== Tectonic-3 (TCTN3), Homo sapiens [Q6NUS6] ==

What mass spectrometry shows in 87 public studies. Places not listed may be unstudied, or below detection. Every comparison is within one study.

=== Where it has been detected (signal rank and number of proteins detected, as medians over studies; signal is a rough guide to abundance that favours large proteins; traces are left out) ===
- Mast97 cells — no. 3000 of 8700 (1 study)
- articular chondrocytes — no. 2900 of 7200 (1 study)
- brain microvascular endothelial cells — no. 2800 of 5300 (1 study)
- D283 Med cells — no. 4000 of 9600 (1 study)
- MelJuSo cells — no. 3400 of 6700 (1 study)
- MAST109 cells — no. 4000 of 8700 (1 study)
- pluripotent stem cells — no. 3300 of 5600 (1 study)
- Flp-In T-REx 293 cells — no. 4100 of 8300 (1 study)
- iPSC-derived dopaminergic neurons — no. 4300 of 8800 (1 study)
- prostate cancer cells — no. 4500 of 9600 (1 study)
- HEK293T cells — no. 3900 of 7100 (5 studies, 2600 to 6700)
- SCaBER cells — no. 3400 of 5400 (1 study)
- GP2d cells — no. 3900 of 6700 (1 study)
- iPSC-derived cardiomyocytes — no. 5100 of 11000 (1 study)
- LGG275 astrocytoma cells — no. 3600 of 5300 (1 study)
- A549 cells — no. 4400 of 7900 (1 study)
- LNCaP cells — no. 4400 of 7800 (2 studies, 4200 to 4600)
- induced pluripotent stem cells — no. 4400 of 7800 (3 studies, 4400 to 5400)
- KCNR cells — no. 4800 of 8700 (1 study)
- MIA PaCa-2 cells — no. 4900 of 8600 (1 study)
- iPSC-derived midbrain progenitor cells — no. 4300 of 6700 (1 study)
- HEK293 cells — no. 4700 of 7900 (6 studies, 4100 to 6400)
- HAP1 cells — no. 4500 of 7100 (3 studies, 3200 to 5600)
- blood outgrowth endothelial cells — no. 4900 of 8300 (1 study)
- cerebral organoids — no. 4800 of 7800 (1 study)
- OV231 cells — no. 4600 of 7200 (1 study)
- dermal fibroblasts — no. 4600 of 7100 (2 studies, 3900 to 5400)
- IMR-90 cells — no. 5000 of 8100 (1 study)
- HUVEC — no. 4900 of 7300 (2 studies, 4100 to 5600)
- MCF7 cells — no. 5200 of 8000 (3 studies, 4600 to 6000)
- U2OS cells — no. 5600 of 9300 (2 studies, 5500 to 5800)
- fibroblasts — no. 5100 of 7600 (1 study)
- liver endothelial cells — no. 5400 of 8400 (1 study)
- PANC-1 cells — no. 5400 of 8400 (1 study)
- brain endothelial cells — no. 5400 of 8500 (1 study)
- lung endothelial cells — no. 5500 of 8500 (1 study)
- MDA-MB-231 cells — no. 5800 of 9400 (1 study)
- kidney endothelial cells — no. 5600 of 8500 (1 study)
- PC-3 cells — no. 5800 of 9000 (1 study)
- cardiac endothelial cells — no. 5600 of 8400 (1 study)
- KYSE-270 cells — no. 5600 of 8300 (1 study)
- aortic endothelial cells — no. 5700 of 8600 (1 study)
- ARPE-19 cells — no. 5700 of 8300 (1 study)
- medulloblastoma — no. 5700 of 8200 (1 study)
- medulloblastoma tumor — no. 5800 of 8300 (1 study)
- OVCAR-3 cells — no. 5900 of 8700 (2 studies, 5100 to 6800)
- HCT116 cells — no. 6000 of 8800 (4 studies, 5700 to 7200)
- 1321N1 cells — no. 6800 of 11000 (1 study)

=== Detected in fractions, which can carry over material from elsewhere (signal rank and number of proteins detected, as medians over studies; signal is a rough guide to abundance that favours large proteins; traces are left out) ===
- HEK293T cells, SEC61b-positive ER membrane vesicles — no. 500 of 1700 (1 study)

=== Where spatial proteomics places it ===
- endoplasmic reticulum lumen — HEK293 cells
- endoplasmic reticulum, including peroxisome — NCI-H322 cells
- high-density nucleosol, including ribosome (UniProt gives membrane) — U251 cells
- endoplasmic reticulum — HEK293 cells

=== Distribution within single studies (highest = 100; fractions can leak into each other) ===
- CAL-51 cells 100, T47D cells 72, HCC38 cells 68, MCF7 cells 63, down to HCC1419 cells 21
- fractions of HEK293T cells: SEC61b-positive ER membrane vesicles 100, microsomes 25, whole 17

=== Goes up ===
- human HCT116 colorectal cancer cells | BRG1 knockout after 8 months vs early time point | 1.3-fold (n=2)
- human HEK293T cells | chronic heat stress 39 °C for 1 day vs 37 °C, wild type | 2.6-fold (n=3)
- human HEK293T cells | chronic heat stress 39 °C for 4 days vs 37 °C, wild type | 2.3-fold (n=3)
- human HEK293T cells | chronic heat stress 39 °C for 4 days vs 37 °C, Hsp90α knockout | 1.7-fold (n=3)
- human HEK293T cells | chronic heat stress 39 °C for 4 days vs 37 °C, Hsp90β knockout | 1.7-fold (n=3)
- human hiPSC-derived Ngn2-induced neurons vs human hiPSCs | Ngn2-induced neurons (18 days) vs hiPSCs | 2.7-fold (n=2)
- H9 human embryonic stem cells differentiating into induced neurons by NGN2 induction | day 4 vs day 0 of neuronal differentiation | 1.5-fold (n=2)
- H9 human embryonic stem cells differentiating into induced neurons by NGN2 induction | day 6 vs day 0 of neuronal differentiation | 1.3-fold (n=2)
- human Ff-I01 iPSCs differentiated into hepatocyte-like cells in 2D culture | day 4 of differentiation vs day 0 iPSCs | 1.6-fold (n=2)
- human Ff-I01 iPSCs differentiated into hepatocyte-like cells in 2D culture | day 7 of differentiation vs day 0 iPSCs | 2-fold (n=3)
- human Ff-I01 iPSCs differentiated into hepatocyte-like cells in 2D culture | day 9 of differentiation vs day 0 iPSCs | 1.5-fold (n=3)
- human Ff-I01 iPSCs differentiated into hepatocyte-like cells in 2D culture | day 11 of differentiation vs day 0 iPSCs | 1.8-fold (n=3)
- human LX2 hepatic stellate cells | A-83-01 vs no inhibitor, both with TGFb | 1.8-fold (n=3)
- human LX2 hepatic stellate cells | 25% cell-free amniotic fluid vs none, both with TGFb | 1.9-fold (n=3)
- human MCF7 breast cancer cells | STARD7 shRNA knockdown vs control shRNA | 2.1-fold (n=3)
- human OCI-Ly18 diffuse large B cell lymphoma cells | DOT1L inhibitor plus EZH2 inhibitor vs DMSO | 2-fold (n=4)
- human ReNcell neural stem cells differentiated into neurons | day 18 vs day 0 of neuronal induction, 3D culture | 1.6-fold (n=2)
- human SH-SY5Y neuroblastoma cells | differentiation for 10 days vs undifferentiated, wild type | 2.2-fold (n=3)
- human UM-Chor1 chordoma cells expressing Cas9 | TBXT-inhibiting DARPin D4 vs control DARPin E3_5, both with non-targeting sgRNA | 2-fold (n=3)

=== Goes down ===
- cultured human brain endothelial cells | interferon gamma vs untreated | 1.6-fold (n=3)
- surgically resected breast tissue from patients with triple-negative breast cancer | triple-negative breast tumor vs matched adjacent non-tumor tissue | 2-fold (n=9)
- embryoid bodies differentiated from human HS980 embryonic stem cells vs human HS980 embryonic stem cells | embryoid body differentiation vs undifferentiated stem cells | 1.3-fold (n=3)
- human HEK293 cells | SDHA knockout vs control | 2.6-fold (n=3)
- human HEK293 wild-type cells | hypoxia (1% O2, 1 week) vs normoxia (21% O2) | 1.8-fold (n=3)
- human HEK cells with inducible His-tagged SPG7 | doxycycline-induced SPG7 E409Q vs uninduced (DMSO) | 1.7-fold (n=5)
- human HEK293T cells | DMAC1 knockout vs wild type | quantified only in wild type (n=3)
- human HEK293T cells | NDUFA8 knockout vs wild type | 1.6-fold (n=3)
- human HEK293T cells | NDUFAF4 knockout vs wild type | 1.6-fold (n=3)
- human HEK293T cells | ATP5PD knockout vs wild type | 1.5-fold (n=3)
- human HT29 colorectal cancer cells | PHD2 and GSTP1 double knockout vs control | 1.5-fold (n=3)
- induced hepatocytes differentiated from human iPSCs in culture vs human induced pluripotent stem cells | induced hepatocytes vs iPSCs, both control | quantified only in iPSC control (n=5)
- human iPSC-derived cells carrying doxycycline-inducible NGN2, cultured feeder-free | day 7 of neuronal induction vs undifferentiated iPSCs | 2.6-fold (n=3)
- human iPSC-derived cells carrying doxycycline-inducible NGN2, cultured feeder-free | day 14 of neuronal induction vs undifferentiated iPSCs | 2.5-fold (n=3)
- human LNCaP cells grown in charcoal-stripped serum medium | 10 nM R1881 vs ethanol vehicle | 1.6-fold (n=3)
- human LNCaP cells | compound T (48 h) vs DMSO | 4.5-fold (n=3)
- human LUHMES cells differentiated towards neurons in culture | day 15 of differentiation vs day 0, wild type | 2.8-fold (n=3)
- human MCF7 breast cancer cells | long-term estrogen-deprived (LTED) vs parental, both serum-starved and unstimulated | 1.6-fold (n=3)
- human MCF7 breast cancer cells | long-term estrogen deprivation vs parental regular medium | 1.8-fold (n=3)
- human MDA-MB-231 breast cancer cells | CD44 siRNA knockdown vs control | 1.4-fold (n=3)
- human NCI-H1944 lung adenocarcinoma cells | IFN-γ (24 h) vs no IFN-γ, both with negative control siRNA | 1.4-fold (n=3)
- human PaTu-8902 pancreatic cancer cells | 5 uM brequinar (24 h) vs DMSO | 1.3-fold (n=3)
- human PC3 cells | compound T (48 h) vs DMSO | 4-fold (n=3)
- human RD embryonal rhabdomyosarcoma cells | STAU1 knockdown vs control | 1.9-fold (n=3)
- human induced pluripotent stem cell-derived retinal pigment epithelium monolayers | 12 h after enzymatic dissociation vs undissociated monolayer | 1.3-fold (n=3)
- human induced pluripotent stem cell-derived retinal pigment epithelium monolayers | 48 h after enzymatic dissociation vs undissociated monolayer | 1.4-fold (n=3)
- in vitro differentiated human SGBS adipocytes | 10 µM TBBPA vs DMSO (8 days) | 2-fold (n=4)
- in vitro differentiated human SGBS adipocytes | 10 µM TCBPA vs DMSO (8 days) | 1.6-fold (n=4)

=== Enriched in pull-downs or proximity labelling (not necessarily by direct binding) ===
- anti-HA pull-downs from human A549 cells constitutively expressing HA-tagged proteins | HA-calnexin pull-down vs HA tag alone, mock-infected | quantified only in CNX mock (n=4)
- anti-ALFA pull-downs from human HEK293T CNX knockout cells | ALFA-calnexin pull-down vs empty vector pull-down | quantified only in ALFA-CNX (n=3)
- cell surface of human 293T cells | biotinylated glycoproteins vs non-biotinylated background, parental cells | quantified only in PAR surface (n=4)
- anti-myc pull-downs from human HEK293T cells | EMC1-myc (Bpa variants) pull-down vs empty vector control | 4.8-fold (n=4)

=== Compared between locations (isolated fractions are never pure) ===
- laser-microdissected epithelial cells from human fallopian tube lesions and high-grade serous carcinoma | FOXJ1-positive vs FOXJ1-negative epithelium | 2.2-fold higher (n=25)
- human HEK293T cells expressing cleavable epitope-tagged SEC61b | microsomes vs cell lysate | 1.4-fold higher (n=3)
- human neural stem cells | nucleus vs cytosol | 1.6-fold higher (n=4)